**Proteins near ZNF746 (PARIS) in vehicle-treated human HEK293T cells by miniTurbo proximity labelling**

ZNF746, also called PARIS, is a KRAB zinc-finger transcriptional repressor. It is degraded by the parkin ubiquitin ligase and accumulates in Parkinson's disease. HEK293T cells stably expressing ZNF746 fused at either end to the biotin ligase miniTurbo were treated with DMSO vehicle and pulsed with biotin. Streptavidin-captured proteins were compared with a nuclear-localized miniTurbo control.

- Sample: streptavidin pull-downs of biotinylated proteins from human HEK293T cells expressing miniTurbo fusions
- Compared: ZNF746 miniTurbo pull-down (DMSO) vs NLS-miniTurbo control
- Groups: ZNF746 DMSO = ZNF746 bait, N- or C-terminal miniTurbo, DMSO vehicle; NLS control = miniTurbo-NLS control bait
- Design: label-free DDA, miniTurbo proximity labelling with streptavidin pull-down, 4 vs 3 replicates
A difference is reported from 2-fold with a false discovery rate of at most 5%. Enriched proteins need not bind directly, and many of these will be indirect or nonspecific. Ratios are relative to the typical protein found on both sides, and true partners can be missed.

Of 1116 proteins compared, 263 were enriched.

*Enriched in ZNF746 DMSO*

| symbol | accession | protein | fold | consistent replicates | q |
| --- | --- | --- | --- | --- | --- |
| NCOA2 | Q15596 | Nuclear receptor coactivator 2 | 100× | 4/4 | 5e-07 |
| PRR12 | Q9ULL5 | Proline-rich protein 12 | 66× | 4/4 | 2e-06 |
| NCOR2 | Q9Y618 | Nuclear receptor corepressor 2 | 58× | 4/4 | 5e-07 |
| BCOR | Q6W2J9 | BCL-6 corepressor | 58× | 4/4 | 2e-07 |
| ZMYM4 | Q5VZL5 | Zinc finger MYM-type protein 4 | 38× | 4/4 | 2e-06 |
| KDM2B | Q8NHM5 | Lysine-specific demethylase 2B | 38× | 4/4 | 5e-07 |
| USP34 | Q70CQ2 | Ubiquitin carboxyl-terminal hydrolase 34 | 36× | 4/4 | 6e-06 |
| ZNF148 | Q9UQR1 | Zinc finger protein 148 | 33× | 4/4 | 6e-07 |
| ZEB2 | O60315 | Zinc finger E-box-binding homeobox 2 | 31× | 4/4 | 3e-07 |
| TRIM33 | Q9UPN9 | E3 ubiquitin-protein ligase TRIM33 | 30× | 4/4 | 7e-07 |
| MED15 | Q96RN5 | Mediator of RNA polymerase II transcription subunit 15 | 26× | 4/4 | 2e-06 |
| PIAS1 | O75925 | E3 SUMO-protein ligase PIAS1 | 24× | 4/4 | 2e-06 |
| KMT2C | Q8NEZ4 | Histone-lysine N-methyltransferase 2C | 23× | 4/4 | 6e-06 |
| QSER1 | Q2KHR3 | Glutamine and serine-rich protein 1 | 22× | 4/4 | 7e-07 |
| ANKHD1 | Q8IWZ3 | Ankyrin repeat and KH domain-containing protein 1 | 18× | 4/4 | 1e-06 |
| BCORL1 | Q5H9F3 | BCL-6 corepressor-like protein 1 | 18× | 4/4 | 6e-06 |
| ZNF281 | Q9Y2X9 | Zinc finger protein 281 | 17× | 4/4 | 3e-07 |
| NCOR1 | O75376 | Nuclear receptor corepressor 1 | 17× | 4/4 | 6e-06 |
| TCF12 | Q99081 | Transcription factor 12 | 16× | 4/4 | 6e-06 |
| TRIM24 | O15164 | Transcription intermediary factor 1-alpha | 16× | 4/4 | 2e-06 |
| MECOM | Q03112 | Histone-lysine N-methyltransferase MECOM | 15× | 4/4 | 2e-05 |
| YEATS2 | Q9ULM3 | YEATS domain-containing protein 2 | 14× | 4/4 | 2e-05 |
| OGT | O15294 | UDP-N-acetylglucosamine--peptide N-acetylglucosaminyltransferase 110 kDa subunit | 14× | 4/4 | 4e-06 |
| L3MBTL3 | Q96JM7 | Lethal(3)malignant brain tumor-like protein 3 | 14× | 4/4 | 9e-06 |
| MED23 | Q9ULK4 | Mediator of RNA polymerase II transcription subunit 23 | 11× | 4/4 | 1e-06 |
| ZFHX4 | Q86UP3 | Zinc finger homeobox protein 4 | 11× | 4/4 | 2e-05 |
| ZNF318 | Q5VUA4 | Zinc finger protein 318 | 11× | 4/4 | 7e-06 |
| ZGRF1 | Q86YA3 | 5'-3' DNA helicase ZGRF1 | 10× | 4/4 | 6e-07 |
| ZBTB33 | Q86T24 | Transcriptional regulator Kaiso | 9.8× | 4/4 | 7e-05 |
| USP7 | Q93009 | Ubiquitin carboxyl-terminal hydrolase 7 | 9× | 4/4 | 3e-06 |
| CHD7 | Q9P2D1 | Chromodomain-helicase-DNA-binding protein 7 | 9× | 4/4 | 1e-05 |
| CHD8 | Q9HCK8 | Chromodomain-helicase-DNA-binding protein 8 | 8.7× | 4/4 | 0.0002 |
| CUX1 | P39880 | Homeobox protein cut-like 1 | 8.7× | 4/4 | 9e-05 |
| ZNF703 | Q9H7S9 | Zinc finger protein 703 | 8.3× | 4/4 | 4e-06 |
| BRCA2 | P51587 | Breast cancer type 2 susceptibility protein | 8.2× | 4/4 | 0.0001 |
| BEND3 | Q5T5X7 | BEN domain-containing protein 3 | 8.1× | 4/4 | 2e-06 |
| SMARCD3 | Q6STE5 | SWI/SNF-related matrix-associated actin-dependent regulator of chromatin subfamily D member 3 | 8.1× | 4/4 | 0.0004 |
| SMARCA4 | P51532 | SWI/SNF-related matrix-associated actin-dependent regulator of chromatin subfamily A member 4 | 7.9× | 4/4 | 0.0003 |
| ANKRD17 | O75179 | Ankyrin repeat domain-containing protein 17 | 7.1× | 4/4 | 0.001 |
| ZNF503 | Q96F45 | Zinc finger protein 503 | 6.7× | 4/4 | 3e-05 |
| ZNF516 | Q92618 | Zinc finger protein 516 | 6.7× | 4/4 | 0.0006 |
| NIPBL | Q6KC79 | Nipped-B-like protein | 6.5× | 4/4 | 0.001 |
| PIAS4 | Q8N2W9 | E3 SUMO-protein ligase PIAS4 | 6.5× | 4/4 | 0.0005 |
| ZBTB10 | Q96DT7 | Zinc finger and BTB domain-containing protein 10 | 6.1× | 4/4 | 0.0003 |
| POGZ | Q7Z3K3 | Pogo transposable element with ZNF domain | 5.6× | 4/4 | 0.001 |
| HCFC1 | P51610 | Host cell factor 1 | 5× | 4/4 | 0.0002 |
| RNF40 | O75150 | E3 ubiquitin-protein ligase BRE1B | 4.3× | 4/4 | 0.002 |
| UBAP2L | Q14157 | Ubiquitin-associated protein 2-like | 4.2× | 2/2 | 0.05 |
| MGA | Q8IWI9 | MAX gene-associated protein | 4.1× | 4/4 | 0.0005 |
| TASOR2 | Q5VWN6 | Protein TASOR 2 | 4× | 4/4 | 0.0009 |
| OBI1 | Q5W0B1 | ORC ubiquitin ligase 1 | 4× | 4/4 | 0.002 |
| SBNO1 | A3KN83 | Protein strawberry notch homolog 1 | 3.8× | 4/4 | 0.02 |
| BRIP1 | Q9BX63 | Fanconi anemia group J protein | 3.8× | 4/4 | 0.01 |
| AGFG1 | P52594 | Arf-GAP domain and FG repeat-containing protein 1 | 3.7× | 4/4 | 0.0003 |
| RAVER1 | Q8IY67 | Ribonucleoprotein PTB-binding 1 | 3.6× | 4/4 | 0.04 |
| NSD1 | Q96L73 | Histone-lysine N-methyltransferase, H3 lysine-36 specific | 3.6× | 4/4 | 0.007 |
| KDM3B | Q7LBC6 | Lysine-specific demethylase 3B | 3.5× | 4/4 | 0.004 |
| RPRD2 | Q5VT52 | Regulation of nuclear pre-mRNA domain-containing protein 2 | 3.2× | 4/4 | 0.0009 |
| UPF1 | Q92900 | Regulator of nonsense transcripts 1 | 3.2× | 3/3 | 0.01 |
| DCLRE1A | Q6PJP8 | DNA cross-link repair 1A protein | 3.1× | 4/4 | 0.002 |
| CEP170 | Q5SW79 | Centrosomal protein of 170 kDa | 3.1× | 2/2 | 0.03 |
| KMT2A | Q03164 | Histone-lysine N-methyltransferase 2A | 3.1× | 4/4 | 0.002 |
| ZNF629 | Q9UEG4 | Zinc finger protein 629 | 3.1× | 4/4 | 0.02 |
| NONO | Q15233 | Non-POU domain-containing octamer-binding protein | 3× | 4/4 | 0.0005 |
| L3MBTL2 | Q969R5 | Lethal(3)malignant brain tumor-like protein 2 | 3× | 4/4 | 0.002 |
| RNF2 | Q99496 | E3 ubiquitin-protein ligase RING2 | 3× | 4/4 | 0.004 |
| DACH1 | Q9UI36 | Dachshund homolog 1 | 3× | 4/4 | 0.004 |
| ZNF24 | P17028 | Zinc finger protein 24 | 2.9× | 4/4 | 0.009 |
| ADNP | Q9H2P0 | Activity-dependent neuroprotector homeobox protein | 2.9× | 4/4 | 0.0009 |
| BRD4 | O60885 | Bromodomain-containing protein 4 | 2.8× | 4/4 | 0.004 |
| APBB1 | O00213 | Amyloid beta precursor protein binding family B member 1 | 2.7× | 4/4 | 0.0007 |
| EDC3 | Q96F86 | Enhancer of mRNA-decapping protein 3 | 2.7× | 4/4 | 0.0003 |
| PSMC5 | P62195 | 26S proteasome regulatory subunit 8 | 2.7× | 4/4 | 0.02 |
| KPNB1 | Q14974 | Importin subunit beta-1 | 2.6× | 4/4 | 0.0003 |
| CHD4 | Q14839 | Chromodomain-helicase-DNA-binding protein 4 | 2.6× | 4/4 | 0.02 |
| MBTD1 | Q05BQ5 | MBT domain-containing protein 1 | 2.6× | 4/4 | 0.05 |
| TRIM28 | Q13263 | Transcription intermediary factor 1-beta | 2.5× | 4/4 | 0.0006 |
| GATAD2B | Q8WXI9 | Transcriptional repressor p66-beta | 2.5× | 4/4 | 0.04 |
| EIF3C/EIF3CL | Q99613 | Eukaryotic translation initiation factor 3 subunit C | 2.5× | 4/4 | 0.02 |
| TNPO1 | Q92973 | Transportin-1 | 2.5× | 4/4 | 0.02 |
| KDM3A | Q9Y4C1 | Lysine-specific demethylase 3A | 2.5× | 4/4 | 0.04 |
| HOXB9 | P17482 | Homeobox protein Hox-B9 | 2.4× | 4/4 | 0.002 |
| TDP2 | O95551 | Tyrosyl-DNA phosphodiesterase 2 | 2.4× | 4/4 | 0.0006 |
| RBM14 | Q96PK6 | RNA-binding protein 14 | 2.4× | 4/4 | 0.003 |
| SPDL1 | Q96EA4 | Protein Spindly | 2.3× | 4/4 | 0.01 |
| CBX3 | Q13185 | Chromobox protein homolog 3 | 2.2× | 4/4 | 0.03 |
| SF1 | Q15637 | Splicing factor 1 | 2.2× | 4/4 | 0.007 |
| GARS1 | P41250 | Glycine--tRNA ligase | 2.2× | 4/4 | 0.04 |
| CHAMP1 | Q96JM3 | Chromosome alignment-maintaining phosphoprotein 1 | 2.2× | 4/4 | 0.03 |
| CSTF2 | P33240 | Cleavage stimulation factor subunit 2 | 2.2× | 4/4 | 0.03 |
| PPA1 | Q15181 | Inorganic pyrophosphatase | 2.2× | 4/4 | 0.04 |
| IARS1 | P41252 | Isoleucine--tRNA ligase, cytoplasmic | 2.1× | 4/4 | 0.01 |
| DCAF7 | P61962 | DDB1- and CUL4-associated factor 7 | 2.1× | 3/3 | 0.05 |
| POLE | Q07864 | DNA polymerase epsilon catalytic subunit A | 2× | 3/3 | 0.05 |

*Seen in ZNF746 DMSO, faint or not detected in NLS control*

| gene | protein id | protein | replicates detected |
| --- | --- | --- | --- |
| ZNF746 | Q6NUN9 | Zinc finger protein 746 | 4/4 |
| RESF1 | Q9HCM1 | Retroelement silencing factor 1 | 4/4 |
| ZNF777 | Q9ULD5 | Zinc finger protein 777 | 4/4 |
| NAB1 | Q13506 | NGFI-A-binding protein 1 | 4/4 |
| FBRS | Q9HAH7 | Probable fibrosin-1 | 4/4 |
| ZNF398 | Q8TD17 | Zinc finger protein 398 | 4/4 |
| KMT2D | O14686 | Histone-lysine N-methyltransferase 2D | 4/4 |
| C15orf39 | Q6ZRI6 | Uncharacterized protein C15orf39 | 4/4 |
| ZNF282 | Q9UDV7 | Zinc finger protein 282 | 4/4 |
| RAD54L2 | Q9Y4B4 | Helicase ARIP4 | 4/4 |
| ZMYM2 | Q9UBW7 | Zinc finger MYM-type protein 2 | 4/4 |
| HEY1 | Q9Y5J3 | Hairy/enhancer-of-split related with YRPW motif protein 1 | 4/4 |
| SMARCC1 | Q92922 | SWI/SNF complex subunit SMARCC1 | 4/4 |
| ZNF609 | O15014 | Zinc finger protein 609 | 4/4 |
| CNBP | P62633 | CCHC-type zinc finger nucleic acid binding protein | 4/4 |
| YAP1 | P46937 | Transcriptional coactivator YAP1 | 4/4 |
| NCOA1 | Q15788 | Nuclear receptor coactivator 1 | 4/4 |
| EP300 | Q09472 | Histone acetyltransferase p300 | 4/4 |
| TCF7L2 | Q9NQB0 | Transcription factor 7-like 2 | 4/4 |
| MYBL2 | P10244 | Myb-related protein B | 4/4 |
| UBN2 | Q6ZU65 | Ubinuclein-2 | 4/4 |
| ZNF212 | Q9UDV6 | Zinc finger protein 212 | 4/4 |
| TAF4 | O00268 | Transcription initiation factor TFIID subunit 4 | 4/4 |
| MORC4 | Q8TE76 | MORC family CW-type zinc finger protein 4 | 4/4 |
| ARNT | P27540 | Aryl hydrocarbon receptor nuclear translocator | 4/4 |
| VEZF1 | Q14119 | Vascular endothelial zinc finger 1 | 4/4 |
| TCF20 | Q9UGU0 | Transcription factor 20 | 4/4 |
| KDM6A | O15550 | Lysine-specific demethylase 6A | 4/4 |
| TFAP4 | Q01664 | Transcription factor AP-4 | 4/4 |
| SALL1 | Q9NSC2 | Sal-like protein 1 | 4/4 |
| CIC | Q96RK0 | Protein capicua homolog | 4/4 |
| JMJD1C | Q15652 | Probable JmjC domain-containing histone demethylation protein 2C | 4/4 |
| PRRC2B | Q5JSZ5 | Protein PRRC2B | 4/4 |
| PRDM16 | Q9HAZ2 | Histone-lysine N-methyltransferase PRDM16 | 4/4 |
| BAHCC1 | Q9P281 | BAH and coiled-coil domain-containing protein 1 | 4/4 |
| GMEB2 | Q9UKD1 | Glucocorticoid modulatory element-binding protein 2 | 4/4 |
| E2F6 | O75461 | Transcription factor E2F6 | 4/4 |
| ZBED4 | O75132 | Zinc finger BED domain-containing protein 4 | 4/4 |
| NFIX | Q14938 | Nuclear factor 1 X-type | 4/4 |
| NCOA3 | Q9Y6Q9 | Nuclear receptor coactivator 3 | 4/4 |
| PAXIP1 | Q6ZW49 | PAX-interacting protein 1 | 4/4 |
| MNX1 | P50219 | Motor neuron and pancreas homeobox protein 1 | 4/4 |
| MAML1 | Q92585 | Mastermind-like protein 1 | 4/4 |
| PHF21A | Q96BD5 | PHD finger protein 21A | 4/4 |
| LIN54 | Q6MZP7 | Protein lin-54 homolog | 4/4 |
| ZNF521 | Q96K83 | Zinc finger protein 521 | 4/4 |
| ZNF536 | O15090 | Zinc finger protein 536 | 4/4 |
| GSE1 | Q14687 | Genetic suppressor element 1 | 4/4 |
| PHF5A | Q7RTV0 | PHD finger-like domain-containing protein 5A | 4/4 |
| EBF3/EBF1 | Q9H4W6 | Transcription factor COE3 | 4/4 |
| ZNF106 | Q9H2Y7 | Zinc finger protein 106 | 4/4 |
| TNRC18 | O15417 | Trinucleotide repeat-containing gene 18 protein | 4/4 |
| AHDC1 | Q5TGY3 | Transcription factor Gibbin | 4/4 |
| ZSCAN25 | Q6NSZ9 | Zinc finger and SCAN domain-containing protein 25 | 4/4 |
| SKI | P12755 | Ski oncogene | 4/4 |
| GMEB1 | Q9Y692 | Glucocorticoid modulatory element-binding protein 1 | 4/4 |
| NFRKB | Q6P4R8 | Nuclear factor related to kappa-B-binding protein | 4/4 |
| CHD6 | Q8TD26 | Chromodomain-helicase-DNA-binding protein 6 | 4/4 |
| E2F8 | A0AVK6 | Transcription factor E2F8 | 4/4 |
| EMSY | Q7Z589 | BRCA2-interacting transcriptional repressor EMSY | 4/4 |
| GTF3C4 | Q9UKN8 | General transcription factor 3C polypeptide 4 | 4/4 |
| SUPT20H | Q8NEM7 | Transcription factor SPT20 homolog | 4/4 |
| TLE3 | Q04726 | Transducin-like enhancer protein 3 | 4/4 |
| CREBBP | Q92793 | CREB-binding protein | 4/4 |
| SRP9 | P49458 | Signal recognition particle 9 kDa protein | 4/4 |
| SPEN | Q96T58 | Msx2-interacting protein | 4/4 |
| ATXN1 | P54253 | Ataxin-1 | 4/4 |
| AUTS2 | Q8WXX7 | Autism susceptibility gene 2 protein | 4/4 |
| TBX1 | O43435 | T-box transcription factor TBX1 | 4/4 |
| TET1 | Q8NFU7 | Methylcytosine dioxygenase TET1 | 4/4 |
| BCL9 | O00512 | B-cell CLL/lymphoma 9 protein | 4/4 |
| TAF6 | P49848 | Transcription initiation factor TFIID subunit 6 | 4/4 |
| NACC1 | Q96RE7 | Nucleus accumbens-associated protein 1 | 4/4 |
| TET2 | Q6N021 | Methylcytosine dioxygenase TET2 | 4/4 |
| GABPA | Q06546 | GA-binding protein alpha chain | 4/4 |
| NRIP1 | P48552 | Nuclear receptor-interacting protein 1 | 4/4 |
| TRIM11 | Q96F44 | E3 ubiquitin-protein ligase TRIM11 | 4/4 |
| MYSM1 | Q5VVJ2 | Deubiquitinase MYSM1 | 4/4 |
| PCGF1 | Q9BSM1 | Polycomb group RING finger protein 1 | 4/4 |
| ZMYM3 | Q14202 | Zinc finger MYM-type protein 3 | 4/4 |
| QRICH1 | Q2TAL8 | Transcriptional regulator QRICH1 | 4/4 |
| MAMLD1 | Q13495 | Mastermind-like domain-containing protein 1 | 4/4 |
| SOX5 | P35711 | Transcription factor SOX-5 | 4/4 |
| MASTL | Q96GX5 | Serine/threonine-protein kinase greatwall | 4/4 |
| EYA3 | Q99504 | Protein phosphatase EYA3 | 4/4 |
| BRCC3 | P46736 | Lys-63-specific deubiquitinase BRCC36 | 4/4 |
| NCOA6 | Q14686 | Nuclear receptor coactivator 6 | 4/4 |
| MED1 | Q15648 | Mediator of RNA polymerase II transcription subunit 1 | 4/4 |
| ZNF292 | O60281 | Zinc finger protein 292 | 4/4 |
| TET3 | O43151 | Methylcytosine dioxygenase TET3 | 4/4 |
| YTHDF2 | Q9Y5A9 | YTH domain-containing family protein 2 | 4/4 |
| ARF5 | P84085 | ADP-ribosylation factor 5 | 4/4 |
| SIM1 | P81133 | Single-minded homolog 1 | 4/4 |
| HIVEP1 | P15822 | Zinc finger protein 40 | 4/4 |
| SIX4 | Q9UIU6 | Homeobox protein SIX4 | 4/4 |
| NUP133 | Q8WUM0 | Nuclear pore complex protein Nup133 | 4/4 |
| TBX3 | O15119 | T-box transcription factor TBX3 | 4/4 |
| TRPS1 | Q9UHF7 | Zinc finger transcription factor Trps1 | 4/4 |
| RB1 | P06400 | Retinoblastoma-associated protein | 4/4 |
| RAI1 | Q7Z5J4 | Retinoic acid-induced protein 1 | 4/4 |
| CECR2 | Q9BXF3 | Chromatin remodeling regulator CECR2 | 4/4 |
| ZNF644 | Q9H582 | Zinc finger protein 644 | 4/4 |
| SPATA2 | Q9UM82 | Spermatogenesis-associated protein 2 | 4/4 |
| RING1 | Q06587 | E3 ubiquitin-protein ligase RING1 | 4/4 |
| NUP107 | P57740 | Nuclear pore complex protein Nup107 | 4/4 |
| PIAS2 | O75928 | E3 SUMO-protein ligase PIAS2 | 4/4 |
| GPATCH8 | Q9UKJ3 | G patch domain-containing protein 8 | 4/4 |
| RBBP8 | Q99708 | DNA endonuclease RBBP8 | 4/4 |
| GEMIN4 | P57678 | Gem-associated protein 4 | 4/4 |
| ELP1 | O95163 | Elongator complex protein 1 | 4/4 |
| HIRA | P54198 | Protein HIRA | 4/4 |
| ZBTB21 | Q9ULJ3 | Zinc finger and BTB domain-containing protein 21 | 4/4 |
| RBPJ | Q06330 | Recombining binding protein suppressor of hairless | 4/4 |
| BICRA | Q9NZM4 | BRD4-interacting chromatin-remodeling complex-associated protein | 4/4 |
| CEP350 | Q5VT06 | Centrosome-associated protein 350 | 4/4 |
| RBM41 | Q96IZ5 | RNA-binding protein 41 | 4/4 |
| LRIF1 | Q5T3J3 | Ligand-dependent nuclear receptor-interacting factor 1 | 4/4 |
| HIPK2 | Q9H2X6 | Homeodomain-interacting protein kinase 2 | 4/4 |
| ZBTB1 | Q9Y2K1 | Zinc finger and BTB domain-containing protein 1 | 4/4 |
| TOX4 | O94842 | TOX high mobility group box family member 4 | 4/4 |
| IRF2BP1 | Q8IU81 | Interferon regulatory factor 2-binding protein 1 | 4/4 |
| ZHX2 | Q9Y6X8 | Zinc fingers and homeoboxes protein 2 | 4/4 |
| LIN9 | Q5TKA1 | Protein lin-9 homolog | 4/4 |
| ZNF608 | Q9ULD9 | Zinc finger protein 608 | 4/4 |
| HSF2 | Q03933 | Heat shock factor protein 2 | 4/4 |
| IRF2BP2 | Q7Z5L9 | Interferon regulatory factor 2-binding protein 2 | 4/4 |
| MED12 | Q93074 | Mediator of RNA polymerase II transcription subunit 12 | 4/4 |
| DHCR24 | Q15392 | Delta(24)-sterol reductase | 4/4 |
| UBR5 | O95071 | E3 ubiquitin-protein ligase UBR5 | 4/4 |
| E2F3 | O00716 | Transcription factor E2F3 | 4/4 |
| ARID5B | Q14865 | AT-rich interactive domain-containing protein 5B | 4/4 |
| SAP130 | Q9H0E3 | Histone deacetylase complex subunit SAP130 | 4/4 |
| SKIL | P12757 | Ski-like protein | 4/4 |
| ASH2L | Q9UBL3 | Set1/Ash2 histone methyltransferase complex subunit ASH2 | 4/4 |
| PCGF6 | Q9BYE7 | Polycomb group RING finger protein 6 | 4/4 |
| ATF7IP | Q6VMQ6 | Activating transcription factor 7-interacting protein 1 | 4/4 |
| RFX7 | Q2KHR2 | DNA-binding protein RFX7 | 4/4 |
| AHR | P35869 | Aryl hydrocarbon receptor | 4/4 |
| TSHZ3 | Q63HK5 | Teashirt homolog 3 | 4/4 |
| SIMC1 | Q8NDZ2 | SUMO-interacting motif-containing protein 1 | 4/4 |
| ZNF768 | Q9H5H4 | Zinc finger protein 768 | 4/4 |
| SFSWAP | Q12872 | Splicing factor, suppressor of white-apricot homolog | 4/4 |
| BTAF1 | O14981 | TATA-binding protein-associated factor 172 | 4/4 |
| ZNF217 | O75362 | Zinc finger protein 217 | 4/4 |
| GREB1L | Q9C091 | GREB1-like protein | 4/4 |
| PRPF31 | Q8WWY3 | U4/U6 small nuclear ribonucleoprotein Prp31 | 4/4 |
| XRN2 | Q9H0D6 | 5'-3' exoribonuclease 2 | 4/4 |
| KDM5C | P41229 | Lysine-specific demethylase 5C | 4/4 |
| CEP85 | Q6P2H3 | Centrosomal protein of 85 kDa | 4/4 |
| TNRC6A | Q8NDV7 | Trinucleotide repeat-containing gene 6A protein | 4/4 |
| SRCAP | Q6ZRS2 | Helicase SRCAP | 4/4 |
| MDN1 | Q9NU22 | Midasin | 4/4 |
| RBM20 | Q5T481 | RNA-binding protein 20 | 4/4 |
| PFDN2 | Q9UHV9 | Prefoldin subunit 2 | 4/4 |
| TAF5L | O75529 | TAF5-like RNA polymerase II p300/CBP-associated factor-associated factor 65 kDa subunit 5L | 4/4 |
| MPG | P29372 | DNA-3-methyladenine glycosylase | 4/4 |
| BANP | Q8N9N5 | Protein BANP | 4/4 |
| BLVRA | P53004 | Biliverdin reductase A | 4/4 |
| SETD2 | Q9BYW2 | Histone-lysine N-methyltransferase SETD2 | 4/4 |
| MED17 | Q9NVC6 | Mediator of RNA polymerase II transcription subunit 17 | 4/4 |
| SCML2 | Q9UQR0 | Sex comb on midleg-like protein 2 | 4/4 |
| TRRAP | Q9Y4A5 | Transformation/transcription domain-associated protein | 4/4 |
| LIMD1 | Q9UGP4 | LIM domain-containing protein 1 | 4/4 |
| ATRX | P46100 | Transcriptional regulator ATRX | 4/4 |
| ARPC1A | Q92747 | Actin-related protein 2/3 complex subunit 1A | 4/4 |
| ZBTB11 | O95625 | Zinc finger and BTB domain-containing protein 11 | 4/4 |
| STAT1 | P42224 | Signal transducer and activator of transcription 1-alpha/beta | 4/4 |
| TNRC6B | Q9UPQ9 | Trinucleotide repeat-containing gene 6B protein | 4/4 |
| DUSP3 | P51452 | Dual specificity protein phosphatase 3 | 4/4 |

The enriched proteins are dominated by transcriptional corepressors and chromatin regulators, among them NCOR1, NCOR2, BCOR, TRIM33 and KDM2B, together with other zinc-finger transcription factors. This fits ZNF746's role as a repressor. The SUMO ligase PIAS1 and the O-GlcNAc transferase OGT point to enzymes that may modify it.